== Cavia porcellus Mitogen-activated protein kinase (MAPK1) ==

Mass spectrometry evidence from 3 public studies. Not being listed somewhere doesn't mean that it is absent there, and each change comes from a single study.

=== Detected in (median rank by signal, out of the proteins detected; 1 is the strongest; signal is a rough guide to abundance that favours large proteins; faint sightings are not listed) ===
retina [#580 of 6600 (1 study)]
cochlea [#340 of 1300 (1 study)]
choroid [#930 of 6700 (1 study)]
sclera [#920 of 6100 (1 study)]

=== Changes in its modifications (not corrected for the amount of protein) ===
T292 phosphorylation (XP_003478109.1): aortic constriction plus isoproterenol heart failure vs sham control, in left ventricle free wall of guinea pig hearts: 1.4x lower (n=4)